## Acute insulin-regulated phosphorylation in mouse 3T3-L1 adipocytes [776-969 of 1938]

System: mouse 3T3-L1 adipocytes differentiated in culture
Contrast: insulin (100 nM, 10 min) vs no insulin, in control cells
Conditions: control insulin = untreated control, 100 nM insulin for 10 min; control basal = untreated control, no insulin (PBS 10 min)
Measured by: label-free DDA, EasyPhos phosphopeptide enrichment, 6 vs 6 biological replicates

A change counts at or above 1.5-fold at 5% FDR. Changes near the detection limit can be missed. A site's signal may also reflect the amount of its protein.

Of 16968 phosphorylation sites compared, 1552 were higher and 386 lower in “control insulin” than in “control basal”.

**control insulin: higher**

| Gene name | Site | Accession | Protein name | Fold | Same direction in | q |
| --- | --- | --- | --- | --- | --- | --- |
| Zc3h14 | S309 | Q8BJ05 | Zinc finger CCCH domain-containing protein 14 | 7.8× | 6/6 | 2e-07 |
| Akap12 | S270 | Q9WTQ5 | A-kinase anchor protein 12 | 7.8× | 6/6 | 0.005 |
| Tbc1d4 | S764 | Q8BYJ6 | TBC1 domain family member 4 | 7.8× | 6/6 | 0.002 |
| Akt2 | S478 | Q60823 | RAC-beta serine/threonine-protein kinase | 7.8× | 6/6 | 0.04 |
| Slmap | S148 | Q3URD3 | Sarcolemmal membrane-associated protein | 7.7× | 6/6 | 6e-07 |
| Eif4ebp1 | T69 | Q60876 | Eukaryotic translation initiation factor 4E-binding protein 1 | 7.7× | 6/6 | 9e-06 |
| Hcar2 | T329 | Q9EP66 | Hydroxycarboxylic acid receptor 2 | 7.6× | 3/3 | 0.03 |
| Erf | T529 | P70459 | ETS domain-containing transcription factor ERF | 7.6× | 5/5 | 0.03 |
| Pnn | S96 | O35691 | Pinin | 7.6× | 6/6 | 7e-08 |
| Fam120c | S436 | Q8C3F2 | Constitutive coactivator of PPAR-gamma-like protein 2 | 7.6× | 6/6 | 0.0001 |
| Bod1l | S632 | E9Q6J5 | Biorientation of chromosomes in cell division protein 1-like 1 | 7.6× | 6/6 | 6e-07 |
| Acly | S455 | Q91V92 | ATP-citrate synthase | 7.6× | 6/6 | 2e-06 |
| Phactr4 | S145 | Q501J7 | Phosphatase and actin regulator 4 | 7.5× | 6/6 | 0.0003 |
| Prkaa1 | S496 | Q5EG47 | 5'-AMP-activated protein kinase catalytic subunit alpha-1 | 7.5× | 6/6 | 2e-07 |
| Frs2 | S161 | Q8C180 | Fibroblast growth factor receptor substrate 2 | 7.5× | 5/5 | 0.0006 |
| Gigyf1 | S28 | Q99MR1 | GRB10-interacting GYF protein 1 | 7.5× | 6/6 | 0.0003 |
| Xpo6 | S219 | Q924Z6 | Exportin-6 | 7.5× | 3/3 | 0.04 |
| Cdyl | S203 | Q9WTK2 | Chromodomain Y-like protein | 7.5× | 4/4 | 0.0006 |
| Ppp6r1 | S739 | Q7TSI3 | Serine/threonine-protein phosphatase 6 regulatory subunit 1 | 7.5× | 6/6 | 2e-06 |
| Nfia | S396 | Q02780 | Nuclear factor 1 A-type | 7.5× | 6/6 | 2e-06 |
| Dbndd2 | S123 | Q9CRD4 | Dysbindin domain-containing protein 2 | 7.5× | 2/2 | 0.03 |
| Utrn | S3295 | E9Q6R7 | Utrophin | 7.5× | 6/6 | 5e-05 |
| Ube2h | S3 and/or S5 | P62257 | Ubiquitin-conjugating enzyme E2 H | 7.4× | 6/6 | 9e-09 |
| Wnk4 | S676 | Q80UE6 | Serine/threonine-protein kinase WNK4 | 7.4× | 6/6 | 2e-06 |
| Map1a | T2182 | Q9QYR6 | Microtubule-associated protein 1A | 7.4× | 6/6 | 1e-05 |
| Ndrg1 | S333 | Q62433 | Protein NDRG1 | 7.4× | 6/6 | 1e-05 |
| Mical3 | S1216 | Q8CJ19 | [F-actin]-monooxygenase MICAL3 | 7.4× | 6/6 | 7e-08 |
| Sgta | S307 | Q8BJU0 | Small glutamine-rich tetratricopeptide repeat-containing protein alpha | 7.4× | 6/6 | 5e-08 |
| Psmf1 | S189 | Q8BHL8 | Proteasome inhibitor PI31 subunit | 7.3× | 6/6 | 3e-07 |
| Prkag2 | S117 | Q91WG5 | 5'-AMP-activated protein kinase subunit gamma-2 | 7.3× | 6/6 | 2e-05 |
| Wasf2 | S307 | Q8BH43 | Actin-binding protein WASF2 | 7.3× | 6/6 | 0.004 |
| Pde3b | S273 | Q61409 | cGMP-inhibited 3',5'-cyclic phosphodiesterase 3B | 7.3× | 6/6 | 7e-06 |
| Pde3b | S274 | Q61409 | cGMP-inhibited 3',5'-cyclic phosphodiesterase 3B | 7.3× | 6/6 | 8e-06 |
| Mff | T112 | Q6PCP5 | Mitochondrial fission factor | 7.2× | 6/6 | 0.0003 |
| Arhgef18 | S1381 | Q6P9R4 | Rho guanine nucleotide exchange factor 18 | 7.2× | 5/5 | 0.003 |
| Irs2 | Y970 | P81122 | Insulin receptor substrate 2 | 7.2× | 6/6 | 0.0001 |
| Zmiz2 | S395 | Q8CIE2 | Zinc finger MIZ domain-containing protein 2 | 7.2× | 6/6 | 8e-05 |
| Trio | S2458 | Q0KL02 | Triple functional domain protein | 7.2× | 6/6 | 0.004 |
| Ndrg1 | S330 | Q62433 | Protein NDRG1 | 7.2× | 6/6 | 2e-07 |
| Sipa1l1 | T1552 | Q8C0T5 | Signal-induced proliferation-associated 1-like protein 1 | 7.2× | 6/6 | 0.01 |
| Plcg1 | S1227 | Q62077 | 1-phosphatidylinositol 4,5-bisphosphate phosphodiesterase gamma-1 | 7.2× | 2/2 | 0.01 |
| Itsn1 | T970 | Q9Z0R4 | Intersectin-1 | 7.2× | 6/6 | 1e-05 |
| Pdlim5 | S137 | Q8CI51 | PDZ and LIM domain protein 5 | 7.1× | 6/6 | 1e-07 |
| Tom1 | S376 | O88746 | Target of Myb1 membrane trafficking protein | 7.1× | 6/6 | 1e-07 |
| Fkbp15 | S344 | Q6P9Q6 | FK506-binding protein 15 | 7.1× | 6/6 | 1e-05 |
| Abi1 | S240 | Q8CBW3 | Abl interactor 1 | 7.1× | 6/6 | 0.0005 |
| Larp1 | T1048 | Q6ZQ58 | La-related protein 1 | 7× | 6/6 | 0.002 |
| Erc1 | S828 | Q99MI1 | ELKS/Rab6-interacting/CAST family member 1 | 7× | 3/3 | 0.04 |
| Sash1 | S1020 | P59808 | SAM and SH3 domain-containing protein 1 | 7× | 6/6 | 0.03 |
| Flnc | S2237 | Q8VHX6 | Filamin-C | 7× | 6/6 | 0.0004 |
| Cobll1 | S770 | Q3UMF0 | Cordon-bleu protein-like 1 | 6.9× | 6/6 | 5e-08 |
| Slc9a1 | S788 | Q61165 | Sodium/hydrogen exchanger 1 | 6.9× | 6/6 | 0.007 |
| Gsk3a | S21 | Q2NL51 | Glycogen synthase kinase-3 alpha | 6.9× | 4/4 | 4e-05 |
| Cbll1 | S201 | Q9JIY2 | E3 ubiquitin-protein ligase Hakai | 6.9× | 6/6 | 1e-05 |
| Cic | T2277 | Q924A2 | Protein capicua homolog | 6.9× | 4/4 | 0.0003 |
| Nfia | T395 | Q02780 | Nuclear factor 1 A-type | 6.9× | 6/6 | 5e-07 |
| Cdc42bpa | S1616 | Q3UU96 | Serine/threonine-protein kinase MRCK alpha | 6.9× | 6/6 | 9e-06 |
| Cic | S1080 | Q924A2 | Protein capicua homolog | 6.9× | 6/6 | 1e-05 |
| Fchsd2 | S681 | Q3USJ8 | F-BAR and double SH3 domains protein 2 | 6.8× | 6/6 | 5e-06 |
| Pde3b | S550 | Q61409 | cGMP-inhibited 3',5'-cyclic phosphodiesterase 3B | 6.8× | 5/5 | 0.008 |
| Foxo1 | S316 | Q9R1E0 | Forkhead box protein O1 | 6.8× | 6/6 | 7e-05 |
| Tbc1d15 | S662 | Q9CXF4 | TBC1 domain family member 15 | 6.8× | 6/6 | 0.0004 |
| Osbpl5 | S67 | Q9ER64 | Oxysterol-binding protein-related protein 5 | 6.8× | 6/6 | 7e-05 |
| Sik2 | S545 | Q8CFH6 | Serine/threonine-protein kinase SIK2 | 6.8× | 6/6 | 1e-05 |
| Phf3 | T674 | B2RQG2 | PHD finger protein 3 | 6.7× | 2/2 | 0.01 |
| Bcl9l | T954 | Q67FY2 | B-cell CLL/lymphoma 9-like protein | 6.7× | 6/6 | 1e-05 |
| Nek9 | T333 | Q8K1R7 | Serine/threonine-protein kinase Nek9 | 6.7× | 6/6 | 4e-05 |
| Eif1 | T27 | P48024 | Eukaryotic translation initiation factor 1 | 6.7× | 4/4 | 0.02 |
| Tent4b | S48 | Q68ED3 | Terminal nucleotidyltransferase 4B | 6.7× | 6/6 | 0.002 |
| Stat3 | T721 | P42227 | Signal transducer and activator of transcription 3 | 6.7× | 6/6 | 0.001 |
| Mtx3 | S311 | D3YTP3 | Metaxin | 6.6× | 6/6 | 9e-08 |
| Eif4ebp1 | S2 | Q60876 | Eukaryotic translation initiation factor 4E-binding protein 1 | 6.6× | 6/6 | 0.001 |
| Slc9a1 | T779 | Q61165 | Sodium/hydrogen exchanger 1 | 6.6× | 6/6 | 0.0007 |
| Fam193a | S648 | Q8CGI1 | Protein FAM193A | 6.6× | 6/6 | 8e-06 |
| Specc1 | S368 | Q5SXY1 | Cytospin-B | 6.5× | 2/2 | 0.02 |
| Strap | T345 | Q9Z1Z2 | Serine-threonine kinase receptor-associated protein | 6.5× | 6/6 | 0.0007 |
| Dennd1b | S633 | Q3U1T9 | DENN domain-containing protein 1B | 6.5× | 6/6 | 1e-06 |
| Eif4b | S424 | Q8BGD9 | Eukaryotic translation initiation factor 4B | 6.5× | 6/6 | 0.0007 |
| Mical3 | S685 | Q8CJ19 | [F-actin]-monooxygenase MICAL3 | 6.5× | 6/6 | 0.0003 |
| Irs1 | S325 | P35569 | Insulin receptor substrate 1 | 6.4× | 6/6 | 0.05 |
| Fam13a | S287 | Q8BGI4 | Protein FAM13A | 6.4× | 6/6 | 1e-07 |
| Ubxn1 | T192 | Q922Y1 | UBX domain-containing protein 1 | 6.4× | 6/6 | 0.002 |
| Irs1 | Y608 | P35569 | Insulin receptor substrate 1 | 6.4× | 6/6 | 3e-06 |
| Cep170 | S463 | Q6A065 | Centrosomal protein of 170 kDa | 6.4× | 6/6 | 0.01 |
| Ttc1 | S30 | Q91Z38 | Tetratricopeptide repeat protein 1 | 6.4× | 6/6 | 0.0003 |
| Kmt2c | S3514 | Q8BRH4 | Histone-lysine N-methyltransferase 2C | 6.3× | 2/2 | 0.008 |
| Rad17 | S70 | Q6NXW6 | Cell cycle checkpoint protein RAD17 | 6.3× | 6/6 | 0.01 |
| Tnip1 | S448 | Q9WUU8 | TNFAIP3-interacting protein 1 | 6.3× | 6/6 | 0.0006 |
| Irs1 | S612 | P35569 | Insulin receptor substrate 1 | 6.3× | 6/6 | 0.008 |
| Arhgef12 | S341 | Q8R4H2 | Rho guanine nucleotide exchange factor 12 | 6.3× | 6/6 | 5e-08 |
| Nop2 | S59 | Q922K7 | 28S rRNA (cytosine-C(5))-methyltransferase | 6.3× | 6/6 | 7e-06 |
| Sos1 | S1120 | Q62245 | Son of sevenless homolog 1 | 6.3× | 6/6 | 1e-05 |
| Pcbp2 | S268 | Q61990 | Poly(rC)-binding protein 2 | 6.3× | 6/6 | 1e-07 |
| Etv6 | T165 | P97360 | Transcription factor ETV6 | 6.3× | 6/6 | 1e-05 |
| Patl1 | S184 | Q3TC46 | Protein PAT1 homolog 1 | 6.3× | 6/6 | 5e-07 |
| Dync1li1 | T513 | Q8R1Q8 | Cytoplasmic dynein 1 light intermediate chain 1 | 6.2× | 6/6 | 0.004 |
| Ankib1 | S885 | Q6ZPS6 | Ankyrin repeat and IBR domain-containing protein 1 | 6.2× | 5/5 | 0.002 |

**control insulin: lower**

| Gene | Residue | Protein id | Description | Fold | Same direction in | q |
| --- | --- | --- | --- | --- | --- | --- |
| Srrm2 | S1066 | Q8BTI8 | Serine/arginine repetitive matrix protein 2 | 1.8× | 6/6 | 0.04 |
| Akap13 | S1895 | E9Q394 | A-kinase anchor protein 13 | 1.8× | 6/6 | 0.03 |
| Cep170 | S1102 | Q6A065 | Centrosomal protein of 170 kDa | 1.8× | 6/6 | 0.0004 |
| Arel1 | S337 | Q8CHG5 | Apoptosis-resistant E3 ubiquitin protein ligase 1 | 1.8× | 6/6 | 0.001 |
| Pcm1 | S119 | Q9R0L6 | Pericentriolar material 1 protein | 1.8× | 6/6 | 0.02 |
| Klc1 | S520 and/or S523 | O88447 | Kinesin light chain 1 | 1.8× | 6/6 | 0.004 |
| Phka2 | S1015 | Q8BWJ3 | Phosphorylase b kinase regulatory subunit alpha, liver isoform | 1.8× | 6/6 | 0.01 |
| Rabgef1 | S124 | Q9JM13 | Rab5 GDP/GTP exchange factor | 1.8× | 6/6 | 0.001 |
| Arfgef1 | S1566 | G3X9K3 | Brefeldin A-inhibited guanine nucleotide-exchange protein 1 | 1.8× | 6/6 | 0.002 |
| Apc | S2533 and/or S2535 | Q61315 | Adenomatous polyposis coli protein | 1.8× | 6/6 | 0.03 |
| Gramd4 | S75 | Q8CB44 | GRAM domain-containing protein 4 | 1.8× | 6/6 | 0.02 |
| Irs2 | S1165 | P81122 | Insulin receptor substrate 2 | 1.8× | 6/6 | 0.009 |
| Cav1 | S9 | P49817 | Caveolin-1 | 1.8× | 5/5 | 0.04 |
| Slain2 | S354 | Q8CI08 | SLAIN motif-containing protein 2 | 1.8× | 6/6 | 0.02 |
| Phldb1 | S541 | Q6PDH0 | Pleckstrin homology-like domain family B member 1 | 1.8× | 6/6 | 0.03 |
| Mia3 | S1765 | Q8BI84 | Transport and Golgi organization protein 1 homolog | 1.8× | 6/6 | 0.02 |
| Clip2 | T178 | Q9Z0H8 | CAP-Gly domain-containing linker protein 2 | 1.8× | 5/5 | 0.03 |
| Khdrbs1 | S58 | Q60749 | KH domain-containing, RNA-binding, signal transduction-associated protein 1 | 1.8× | 6/6 | 0.0003 |
| Slc25a4 | S42 | P48962 | ADP/ATP translocase 1 | 1.8× | 6/6 | 0.001 |
| Kif13b | T1820 | A0A286YCV9 | Kinesin family member 13B | 1.8× | 6/6 | 0.03 |
| Cavin2 | S288 | Q63918 | Caveolae-associated protein 2 | 1.8× | 6/6 | 0.004 |
| Kat5 | S86 and/or S90 | Q8CHK4 | Histone acetyltransferase KAT5 | 1.8× | 6/6 | 0.002 |
| Cavin2 | S293 | Q63918 | Caveolae-associated protein 2 | 1.8× | 6/6 | 0.004 |
| Ahnak | S1036 | E9Q616 | AHNAK nucleoprotein | 1.8× | 6/6 | 0.008 |
| Slc4a7 | S960 | Q8BTY2 | Sodium bicarbonate cotransporter 3 | 1.8× | 6/6 | 0.01 |
| Rabep2 | S176 | Q91WG2 | Rab GTPase-binding effector protein 2 | 1.8× | 6/6 | 0.04 |
| Sash1 | S723 | P59808 | SAM and SH3 domain-containing protein 1 | 1.8× | 6/6 | 0.02 |
| Lats1 | S204 | Q8BYR2 | Serine/threonine-protein kinase LATS1 | 1.7× | 6/6 | 0.02 |
| Ap3d1 | S760 | O54774 | AP-3 complex subunit delta-1 | 1.7× | 6/6 | 0.003 |
| Clasp1 | S792 | Q80TV8 | CLIP-associating protein 1 | 1.7× | 5/5 | 0.02 |
| Epb41l1 | S639 | Q9Z2H5 | Band 4.1-like protein 1 | 1.7× | 6/6 | 0.002 |
| Tnks1bp1 | S1212 | P58871 | 182 kDa tankyrase-1-binding protein | 1.7× | 6/6 | 0.01 |
| Sh3pxd2a | S420 | O89032 | SH3 and PX domain-containing protein 2A | 1.7× | 6/6 | 0.002 |
| Dennd5a | T1079 | Q6PAL8 | DENN domain-containing protein 5A | 1.7× | 6/6 | 0.03 |
| Amotl1 | S728 | Q9D4H4 | Angiomotin-like protein 1 | 1.7× | 5/5 | 0.05 |
| Dennd5a | S1085 | Q6PAL8 | DENN domain-containing protein 5A | 1.7× | 6/6 | 0.01 |
| Dync1li1 | S405 | Q8R1Q8 | Cytoplasmic dynein 1 light intermediate chain 1 | 1.7× | 6/6 | 0.006 |
| Mark3 | S469 | Q03141 | MAP/microtubule affinity-regulating kinase 3 | 1.7× | 6/6 | 0.02 |
| Tbc1d12 | S205 | Q6A039 | TBC1 domain family member 12 | 1.7× | 6/6 | 0.03 |
| Daxx | T523 | O35613 | Death domain-associated protein 6 | 1.7× | 6/6 | 0.0005 |
| H1-0 | S92 | P10922 | Histone H1.0 | 1.7× | 4/4 | 0.05 |
| Rabep2 | S180 | Q91WG2 | Rab GTPase-binding effector protein 2 | 1.7× | 6/6 | 0.04 |
| Sik2 | S587 | Q8CFH6 | Serine/threonine-protein kinase SIK2 | 1.7× | 6/6 | 0.003 |
| Ubap2l | S625 | Q80X50 | Ubiquitin-associated protein 2-like | 1.7× | 6/6 | 0.008 |
| Crybg3 | S152 | Q80W49 | Beta/gamma crystallin domain-containing protein 3 | 1.7× | 5/5 | 0.02 |
| Nbeal1 | S1401 | E9PYP2 | Neurobeachin like 1 | 1.7× | 6/6 | 0.04 |
| Rbms2 | T38 | Q8VC70 | RNA-binding motif, single-stranded-interacting protein 2 | 1.7× | 6/6 | 0.002 |
| Arhgef17 | S906 | Q80U35 | Rho guanine nucleotide exchange factor 17 | 1.7× | 6/6 | 0.01 |
| Arhgdia | S47 | Q99PT1 | Rho GDP-dissociation inhibitor 1 | 1.7× | 6/6 | 0.005 |
| Esyt2 | S661 | Q3TZZ7 | Extended synaptotagmin-2 | 1.6× | 6/6 | 0.04 |
| Epb41l1 | S430 | Q9Z2H5 | Band 4.1-like protein 1 | 1.6× | 6/6 | 0.03 |
| Erc1 | S17 and/or S21 | Q99MI1 | ELKS/Rab6-interacting/CAST family member 1 | 1.6× | 6/6 | 0.009 |
| Ksr1 | S320 | Q61097 | Kinase suppressor of Ras 1 | 1.6× | 6/6 | 0.02 |
| Deptor | S244 | Q570Y9 | DEP domain-containing mTOR-interacting protein | 1.6× | 6/6 | 0.005 |
| Gtf2f1 | T389 | Q3THK3 | General transcription factor IIF subunit 1 | 1.6× | 6/6 | 0.009 |
| Gtf2f1 | S385 | Q3THK3 | General transcription factor IIF subunit 1 | 1.6× | 6/6 | 0.009 |
| Rnf6 | S183 | Q9DBU5 | E3 ubiquitin-protein ligase RNF6 | 1.6× | 5/5 | 0.03 |
| Map4 | S871 | P27546 | Microtubule-associated protein 4 | 1.6× | 6/6 | 0.04 |
| Fip1l1 | S483 | Q9D824 | Pre-mRNA 3'-end-processing factor FIP1 | 1.6× | 6/6 | 0.02 |
| Map3k5 | S1036 and/or S1040 | O35099 | Mitogen-activated protein kinase kinase kinase 5 | 1.6× | 6/6 | 0.04 |
| Kansl1 | S922 | Q80TG1 | KAT8 regulatory NSL complex subunit 1 | 1.6× | 4/4 | 0.01 |
| Bag3 | S270 and/or S274 | Q9JLV1 | BAG family molecular chaperone regulator 3 | 1.6× | 6/6 | 0.009 |
| Akap11 | S244 | E9Q774 |  | 1.6× | 5/5 | 0.04 |
| Slc4a4 | S245 | O88343 | Electrogenic sodium bicarbonate cotransporter 1 | 1.6× | 5/5 | 0.008 |
| Amotl1 | S820 | Q9D4H4 | Angiomotin-like protein 1 | 1.6× | 6/6 | 0.005 |
| Ybx3 | S359 | Q9JKB3 | Y-box-binding protein 3 | 1.6× | 6/6 | 0.05 |
| Kif13b | S1380 | A0A286YCV9 | Kinesin family member 13B | 1.6× | 6/6 | 0.01 |
| Kif13b | S1798 | A0A286YCV9 | Kinesin family member 13B | 1.6× | 6/6 | 0.004 |
| Mark2 | S453 | Q05512 | Serine/threonine-protein kinase MARK2 | 1.6× | 6/6 | 0.04 |
| Pcdhgc3 | S769 | Q91XX1 | Protocadherin gamma-C3 | 1.6× | 6/6 | 0.003 |
| Fam13a | S526 | Q8BGI4 | Protein FAM13A | 1.6× | 6/6 | 0.03 |
| Zzef1 | S1515 | Q5SSH7 | Zinc finger ZZ-type and EF-hand domain-containing protein 1 | 1.6× | 6/6 | 0.04 |
| Mia2 | S1228 | Q91ZV0 | Melanoma inhibitory activity protein 2 | 1.6× | 6/6 | 0.01 |
| Optn | S187 | Q8K3K8 | Optineurin | 1.6× | 5/5 | 0.04 |
| Ttyh2 | Y494 | Q3TH73 | Protein tweety homolog 2 | 1.6× | 6/6 | 0.01 |
| Mtfr1l | S38 | Q9CWE0 | Mitochondrial fission regulator 1-like | 1.6× | 6/6 | 0.008 |
| Abl2 | S621 | Q4JIM5 | Tyrosine-protein kinase ABL2 | 1.6× | 6/6 | 0.009 |
| Trak1 | S716 | Q6PD31 | Trafficking kinesin-binding protein 1 | 1.6× | 6/6 | 0.02 |
| Rrbp1 | S818 | Q99PL5 | Ribosome-binding protein 1 | 1.6× | 6/6 | 0.04 |
| Cdc42ep4 | S140 | Q9JM96 | Cdc42 effector protein 4 | 1.6× | 6/6 | 0.04 |
| Atf7 | T101 | Q8R0S1 | Cyclic AMP-dependent transcription factor ATF-7 | 1.6× | 6/6 | 0.007 |
| Eif4g2 | T507 | Q62448 | Eukaryotic translation initiation factor 4 gamma 2 | 1.5× | 6/6 | 0.02 |
| Wdr81 | S665 | Q5ND34 | WD repeat-containing protein 81 | 1.5× | 6/6 | 0.05 |
| Crybg3 | S158 | Q80W49 | Beta/gamma crystallin domain-containing protein 3 | 1.5× | 6/6 | 0.03 |
| Irs2 | Y671 | P81122 | Insulin receptor substrate 2 | 1.5× | 4/4 | 0.03 |
| Vcpip1 | S993 | Q8CDG3 | Deubiquitinating protein VCPIP1 | 1.5× | 5/5 | 0.009 |
| Tsc1 | S502 | Q9EP53 | Hamartin | 1.5× | 6/6 | 0.02 |
| Sipa1l2 | S1082 | Q80TE4 | Signal-induced proliferation-associated 1-like protein 2 | 1.5× | 6/6 | 0.01 |
| Ssbp3 | S347 | Q9D032 | Single-stranded DNA-binding protein 3 | 1.5× | 6/6 | 0.002 |
| Vcpip1 | S997 | Q8CDG3 | Deubiquitinating protein VCPIP1 | 1.5× | 6/6 | 0.01 |
| Mycbp2 | S2861 | Q7TPH6 | E3 ubiquitin-protein ligase MYCBP2 | 1.5× | 6/6 | 0.02 |
| Cep170b | S1122 | Q80U49 | Centrosomal protein of 170 kDa protein B | 1.5× | 6/6 | 0.02 |
| Apbb2 | S330 | Q9DBR4 | Amyloid beta precursor protein binding family B member 2 | 1.5× | 5/5 | 0.03 |
| Appl1 | S401 | Q8K3H0 | DCC-interacting protein 13-alpha | 1.5× | 6/6 | 0.04 |
| Magi1 | S1341 | Q6RHR9 | Membrane-associated guanylate kinase, WW and PDZ domain-containing protein 1 | 1.5× | 6/6 | 0.005 |
| Prrc2a | T782 | Q7TSC1 | Protein PRRC2A | 1.5× | 6/6 | 0.05 |
| Mast3 | S1229 | Q3U214 | Microtubule-associated serine/threonine-protein kinase 3 | 1.5× | 6/6 | 0.02 |